ZNF862 (Zinc finger protein 862), Homo sapiens

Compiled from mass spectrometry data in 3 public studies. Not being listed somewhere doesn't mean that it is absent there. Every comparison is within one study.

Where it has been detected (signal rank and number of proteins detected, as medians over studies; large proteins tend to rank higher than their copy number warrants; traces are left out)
• SEM cells; rank 1600 of 8100 (1 study)
• low-grade serous ovarian carcinoma cell lines; rank 3200 of 5500 (1 study)
• pancreatic neuroendocrine neoplasm; rank 4700 of 7000 (1 study)